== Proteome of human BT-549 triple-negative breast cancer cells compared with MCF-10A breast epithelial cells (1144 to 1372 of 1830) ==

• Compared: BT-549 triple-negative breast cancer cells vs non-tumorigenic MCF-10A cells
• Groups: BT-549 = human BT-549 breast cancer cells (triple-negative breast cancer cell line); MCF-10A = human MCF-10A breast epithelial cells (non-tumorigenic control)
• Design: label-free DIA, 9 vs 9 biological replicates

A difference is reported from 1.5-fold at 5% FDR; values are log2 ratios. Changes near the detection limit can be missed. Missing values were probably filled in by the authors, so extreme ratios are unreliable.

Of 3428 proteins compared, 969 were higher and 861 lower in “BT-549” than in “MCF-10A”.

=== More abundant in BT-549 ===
Symbol	Description	Log2 ratio	Same direction in
ZFPL1	Zinc finger protein-like 1	+1.2	9/9
GOLGA2	Golgin subfamily A member 2	+1.2	9/9
SERPINE1	Plasminogen activator inhibitor 1	+1.2	9/9
AKAP8L	A-kinase anchor protein 8-like	+1.2	9/9
RSU1	Ras suppressor protein 1	+1.2	9/9
CALR	Calreticulin	+1.2	9/9
TBL2	Transducin beta-like protein 2	+1.2	9/9
IRF2BP2	Interferon regulatory factor 2-binding protein 2	+1.2	9/9
RPP38	Ribonuclease P protein subunit p38	+1.2	9/9
CFL1	Cofilin-1	+1.2	9/9
KIF2C	Kinesin-like protein KIF2C	+1.2	9/9
CAPZA2	F-actin-capping protein subunit alpha-2	+1.2	9/9
EML4	Echinoderm microtubule-associated protein-like 4	+1.2	9/9
PSMB9	Proteasome subunit beta type-9	+1.2	9/9
HNRNPH2	Heterogeneous nuclear ribonucleoprotein H2	+1.2	9/9
RAB18	Ras-related protein Rab-18	+1.2	9/9
TLN1	Talin-1	+1.2	9/9
CALU	Calumenin	+1.2	9/9
AGFG1	Arf-GAP domain and FG repeat-containing protein 1	+1.2	9/9
CUL2	Cullin-2	+1.2	9/9
DYNC1LI1	Cytoplasmic dynein 1 light intermediate chain 1	+1.2	9/9
GALNT6	Polypeptide N-acetylgalactosaminyltransferase 6	+1.2	9/9
GOPC	Golgi-associated PDZ and coiled-coil motif-containing protein	+1.2	9/9
STAU1	Double-stranded RNA-binding protein Staufen homolog 1	+1.1	9/9
DFFA	DNA fragmentation factor subunit alpha	+1.1	9/9
UAP1L1	UDP-N-acetylhexosamine pyrophosphorylase-like protein 1	+1.1	8/9
STX7	Syntaxin-7	+1.1	9/9
PTPA	Serine/threonine-protein phosphatase 2A activator	+1.1	9/9
AKT2	RAC-beta serine/threonine-protein kinase	+1.1	9/9
CBFB	Core-binding factor subunit beta	+1.1	9/9
TACC3	Transforming acidic coiled-coil-containing protein 3	+1.1	9/9
DPY30	Protein dpy-30 homolog	+1.1	9/9
CERT1	Ceramide transfer protein	+1.1	9/9
GPX4	Phospholipid hydroperoxide glutathione peroxidase GPX4	+1.1	9/9
NSDHL	Sterol-4-alpha-carboxylate 3-dehydrogenase, decarboxylating	+1.1	9/9
ARFGEF1	Brefeldin A-inhibited guanine nucleotide-exchange protein 1	+1.1	9/9
SCARB2	Lysosome membrane protein 2	+1.1	9/9
UBE2V2	Ubiquitin-conjugating enzyme E2 variant 2	+1.1	9/9
PDIA5	Protein disulfide-isomerase A5	+1.1	9/9
CLIP1	CAP-Gly domain-containing linker protein 1	+1.1	9/9
CHLSN	Protein cholesin	+1.1	9/9
GMDS	GDP-mannose 4,6 dehydratase	+1.1	9/9
VCL	Vinculin	+1.1	9/9
NAPG	Gamma-soluble NSF attachment protein	+1.1	9/9
LSM1	U6 snRNA-associated Sm-like protein LSm1	+1.1	9/9
NASP	Nuclear autoantigenic sperm protein	+1.1	9/9
RBM15	RNA-binding protein 15	+1.1	9/9
UBXN1	UBX domain-containing protein 1	+1.1	9/9
RIC8A	Chaperone Ric-8A	+1.1	9/9
THBS1	Thrombospondin-1	+1.1	9/9
SNX3	Sorting nexin-3	+1.1	9/9
MVP	Major vault protein	+1.1	9/9
DCTN3	Dynactin subunit 3	+1.1	9/9
RALY	RNA-binding protein Raly	+1.1	9/9
TCEA1	Transcription elongation factor A protein 1	+1.1	9/9
TRIP6	Thyroid receptor-interacting protein 6	+1.1	9/9
ARHGAP35	Rho GTPase-activating protein 35	+1.1	8/9
NUP88	Nuclear pore complex protein Nup88	+1.1	9/9
LZIC	Protein LZIC	+1.1	9/9
SLC12A2	Solute carrier family 12 member 2	+1.1	9/9
EGLN1	Egl nine homolog 1	+1.1	9/9
CSTB	Cystatin-B	+1.1	9/9
UBE2V1	Ubiquitin-conjugating enzyme E2 variant 1	+1.1	9/9
CDK2	Cyclin-dependent kinase 2	+1.1	9/9
KIF2A	Kinesin-like protein KIF2A	+1.1	9/9
CDK1	Cyclin-dependent kinase 1	+1.1	9/9
NAV1	Neuron navigator 1	+1.1	9/9
APMAP	Adipocyte plasma membrane-associated protein	+1.1	9/9
NFIX	Nuclear factor 1 X-type	+1.1	9/9
DNMT1	DNA (cytosine-5)-methyltransferase 1	+1.1	9/9
RCN1	Reticulocalbin-1	+1.1	9/9
KLC1	Kinesin light chain 1	+1.1	9/9
CRELD2	Protein disulfide isomerase CRELD2	+1.1	9/9
PPP2R5D	Serine/threonine-protein phosphatase 2A 56 kDa regulatory subunit delta isoform	+1.1	9/9
QKI	KH domain-containing RNA-binding protein QKI	+1.1	9/9
GTF2F2	General transcription factor IIF subunit 2	+1.1	9/9
ZYX	Zyxin	+1.1	9/9
HSPB1	Heat shock protein beta-1	+1.1	9/9
PFN2	Profilin-2	+1.1	9/9
PRRC2A	Protein PRRC2A	+1.1	9/9
ZFP36L1	mRNA decay activator protein ZFP36L1	+1.1	9/9
LRRC40	Leucine-rich repeat-containing protein 40	+1.1	9/9
SH3GLB1	Endophilin-B1	+1.0	9/9
TBCD	Tubulin-specific chaperone D	+1.0	9/9
TPP2	Tripeptidyl-peptidase 2	+1.0	9/9
EEA1	Early endosome antigen 1	+1.0	9/9
CBLL1	E3 ubiquitin-protein ligase Hakai	+1.0	9/9
RFC5	Replication factor C subunit 5	+1.0	9/9
CPNE2	Copine-2	+1.0	8/9
SMARCC2	SWI/SNF complex subunit SMARCC2	+1.0	9/9
ANKHD1	Ankyrin repeat and KH domain-containing protein 1	+1.0	9/9
NSUN2	RNA cytosine C(5)-methyltransferase NSUN2	+1.0	9/9
PRRC1	Protein PRRC1	+1.0	9/9
PLAA	Phospholipase A-2-activating protein	+1.0	9/9
PNO1	RNA-binding protein PNO1	+1.0	9/9
XPO4	Exportin-4	+1.0	8/9
RAP1B	Ras-related protein Rap-1b	+1.0	9/9
GARS1	Glycine--tRNA ligase	+1.0	9/9
TXNL1	Thioredoxin-like protein 1	+1.0	9/9
POR	NADPH--cytochrome P450 reductase	+1.0	9/9
XPO7	Exportin-7	+1.0	9/9
BZW2	eIF5-mimic protein 1	+1.0	9/9
NUP153	Nuclear pore complex protein Nup153	+1.0	9/9
PTBP3	Polypyrimidine tract-binding protein 3	+1.0	9/9
SSU72	RNA polymerase II subunit A C-terminal domain phosphatase SSU72	+1.0	9/9
SLAIN2	SLAIN motif-containing protein 2	+1.0	9/9
TRNT1	CCA tRNA nucleotidyltransferase 1, mitochondrial	+1.0	9/9
SHMT1	Serine hydroxymethyltransferase, cytosolic	+1.0	8/9
PHAX	Phosphorylated adapter RNA export protein	+1.0	9/9
SNTB2	Beta-2-syntrophin	+1.0	9/9
HMGN2	Non-histone chromosomal protein HMG-17	+1.0	9/9
CXADR	Coxsackievirus and adenovirus receptor	+1.0	9/9
P3H1	Prolyl 3-hydroxylase 1	+1.0	9/9
PRDX4	Peroxiredoxin-4	+1.0	9/9

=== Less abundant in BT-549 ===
Gene name	Protein name	Log2 ratio	Same direction in
H3-7	Histone H3-7	-1.1	9/9
NDUFS5	NADH dehydrogenase [ubiquinone] iron-sulfur protein 5	-1.1	9/9
TRAP1	Heat shock protein 75 kDa, mitochondrial	-1.1	9/9
KCTD3	BTB/POZ domain-containing protein KCTD3	-1.1	8/9
TOMM40	Mitochondrial import receptor subunit TOM40 homolog	-1.1	9/9
OPA1	Dynamin-like GTPase OPA1, mitochondrial	-1.1	9/9
SMAD1	Mothers against decapentaplegic homolog 1	-1.1	8/9
SDHB	Succinate dehydrogenase [ubiquinone] iron-sulfur subunit, mitochondrial	-1.1	9/9
TYMP	Thymidine phosphorylase	-1.1	9/9
SNRPD1	Small nuclear ribonucleoprotein Sm D1	-1.1	9/9
TTLL12	Tubulin--tyrosine ligase-like protein 12	-1.1	9/9
RRP15	RRP15-like protein	-1.1	9/9
AGRN	Agrin	-1.1	9/9
AKAP13	A-kinase anchor protein 13	-1.1	9/9
GFUS	GDP-L-fucose synthase	-1.1	9/9
RBM28	RNA-binding protein 28	-1.1	9/9
OLA1	Obg-like ATPase 1	-1.1	9/9
ALG5	Dolichyl-phosphate beta-glucosyltransferase	-1.1	9/9
CSK	Tyrosine-protein kinase CSK	-1.1	9/9
AFDN	Afadin	-1.1	9/9
ACAA1	3-ketoacyl-CoA thiolase, peroxisomal	-1.1	9/9
PRDX6	Peroxiredoxin-6	-1.1	9/9
PURA	Transcriptional activator protein Pur-alpha	-1.1	9/9
TSNAX	Translin-associated protein X	-1.1	8/9
AATF	Protein AATF	-1.1	9/9
H2AC4/H2AC25	Histone H2A type 1-B/E	-1.1	9/9
H4C1	Histone H4	-1.1	9/9
GLG1	Golgi apparatus protein 1	-1.1	9/9
SEPTIN8	Septin-8	-1.0	9/9
MRPS31	Small ribosomal subunit protein mS31	-1.0	9/9
GFM1	Elongation factor G, mitochondrial	-1.0	9/9
DPP9	Dipeptidyl peptidase 9	-1.0	9/9
NUCKS1	Nuclear ubiquitous casein and cyclin-dependent kinase substrate 1	-1.0	9/9
GSTK1	Glutathione S-transferase kappa 1	-1.0	9/9
NDUFA8	NADH dehydrogenase [ubiquinone] 1 alpha subcomplex subunit 8	-1.0	9/9
HLA-A	HLA class I histocompatibility antigen, A alpha chain	-1.0	9/9
PPIF	Peptidyl-prolyl cis-trans isomerase F, mitochondrial	-1.0	9/9
NDUFAF4	NADH dehydrogenase [ubiquinone] 1 alpha subcomplex assembly factor 4	-1.0	9/9
LRPPRC	Leucine-rich PPR motif-containing protein, mitochondrial	-1.0	9/9
PC	Pyruvate carboxylase, mitochondrial	-1.0	9/9
BZW1	eIF5-mimic protein 2	-1.0	9/9
ALG2	Alpha-1,3/1,6-mannosyltransferase ALG2	-1.0	8/9
TMED5	Transmembrane emp24 domain-containing protein 5	-1.0	9/9
GATD3	Glutamine amidotransferase-like class 1 domain-containing protein 3, mitochondrial	-1.0	9/9
NDUFS2	NADH dehydrogenase [ubiquinone] iron-sulfur protein 2, mitochondrial	-1.0	9/9
DLD	Dihydrolipoyl dehydrogenase, mitochondrial	-1.0	9/9
YY1	Transcriptional repressor protein YY1	-1.0	9/9
LRWD1	Leucine-rich repeat and WD repeat-containing protein 1	-1.0	9/9
SSBP1	Single-stranded DNA-binding protein, mitochondrial	-1.0	9/9
LDHA	L-lactate dehydrogenase A chain	-1.0	9/9
PPM1F	Protein phosphatase 1F	-1.0	9/9
EIF2B2	Translation initiation factor eIF2B subunit beta	-1.0	9/9
SLIRP	SRA stem-loop-interacting RNA-binding protein, mitochondrial	-1.0	9/9
NFKB1	Nuclear factor NF-kappa-B p105 subunit	-1.0	9/9
NTPCR	Cancer-related nucleoside-triphosphatase	-1.0	9/9
BCL2L13	Bcl-2-like protein 13	-1.0	8/9
LARS2	Leucine--tRNA ligase, mitochondrial	-1.0	8/9
NDUFS7	NADH dehydrogenase [ubiquinone] iron-sulfur protein 7, mitochondrial	-1.0	9/9
GOT1	Aspartate aminotransferase, cytoplasmic	-1.0	9/9
SMG9	Nonsense-mediated mRNA decay factor SMG9	-1.0	9/9
DNAJC10	DnaJ homolog subfamily C member 10	-1.0	9/9
PDCD11	Protein RRP5 homolog	-1.0	9/9
SLC25A6	ADP/ATP translocase 3	-1.0	9/9
KGD4	Alpha-ketoglutarate dehydrogenase component 4	-1.0	9/9
CAD	Multifunctional protein CAD	-1.0	9/9
ATP5MK	ATP synthase F(0) complex subunit k, mitochondrial	-1.0	9/9
NGDN	Neuroguidin	-1.0	9/9
ARL1	ADP-ribosylation factor-like protein 1	-1.0	9/9
FDFT1	Squalene synthase	-1.0	9/9
H2AX	Histone H2AX	-1.0	9/9
MRPL13	Large ribosomal subunit protein uL13m	-1.0	9/9
KIAA1671	Uncharacterized protein KIAA1671	-1.0	7/9
ACADVL	Very long-chain specific acyl-CoA dehydrogenase, mitochondrial	-1.0	9/9
ADI1	Acireductone dioxygenase	-1.0	9/9
CLPB	Mitochondrial disaggregase	-1.0	9/9
PRDX5	Peroxiredoxin-5, mitochondrial	-1.0	9/9
PPP1R13L	RelA-associated inhibitor	-0.9	9/9
RPS6KA4	Ribosomal protein S6 kinase alpha-4	-0.9	9/9
MACF1	Microtubule-actin cross-linking factor 1, isoforms 1/2/3/4/5	-0.9	9/9
EPDR1	Mammalian ependymin-related protein 1	-0.9	9/9
CD59	CD59 glycoprotein	-0.9	9/9
MRRF	Ribosome-recycling factor, mitochondrial	-0.9	9/9
GNL2	Nucleolar GTP-binding protein 2	-0.9	9/9
ERLIN1	Erlin-1	-0.9	9/9
IDH1	Isocitrate dehydrogenase [NADP] cytoplasmic	-0.9	9/9
ATIC	Bifunctional purine biosynthesis protein ATIC	-0.9	9/9
NCL	Nucleolin	-0.9	9/9
RAB11FIP5	Rab11 family-interacting protein 5	-0.9	8/9
PMPCA	Mitochondrial-processing peptidase subunit alpha	-0.9	9/9
EMG1	Ribosomal RNA small subunit methyltransferase NEP1	-0.9	9/9
UTP18	U3 small nucleolar RNA-associated protein 18 homolog	-0.9	9/9
CEBPZ	CCAAT/enhancer-binding protein zeta	-0.9	9/9
YBX3	Y-box-binding protein 3	-0.9	9/9
NOL6	Nucleolar protein 6	-0.9	9/9
CAST	Calpastatin	-0.9	9/9
SNX1	Sorting nexin-1	-0.9	9/9
S100A11	Protein S100-A11	-0.9	9/9
RNH1	Ribonuclease inhibitor	-0.9	9/9
SYNGR2	Synaptogyrin-2	-0.9	8/9
H2AZ2	Histone H2A.V	-0.9	9/9
ATP13A1	Endoplasmic reticulum transmembrane helix translocase	-0.9	9/9
SRP72	Signal recognition particle subunit SRP72	-0.9	9/9
GPHN	Gephyrin	-0.9	9/9
PAPSS1	Bifunctional 3'-phosphoadenosine 5'-phosphosulfate synthase 1	-0.9	9/9
CEBPB	CCAAT/enhancer-binding protein beta	-0.9	9/9
NPM1	Nucleophosmin	-0.9	9/9
ME2	NAD-dependent malic enzyme, mitochondrial	-0.9	9/9
PAFAH1B2	Platelet-activating factor acetylhydrolase IB subunit alpha2	-0.9	9/9
MRPL23	Large ribosomal subunit protein uL23m	-0.9	9/9
TMEM205	Transmembrane protein 205	-0.9	9/9
ABHD14B	Putative protein-lysine deacylase ABHD14B	-0.9	9/9
PIP4K2B	Phosphatidylinositol 5-phosphate 4-kinase type-2 beta	-0.9	9/9
SEC11A	Signal peptidase complex catalytic subunit SEC11A	-0.9	9/9
PPAN	Suppressor of SWI4 1 homolog	-0.9	8/9
TALDO1	Transaldolase	-0.9	9/9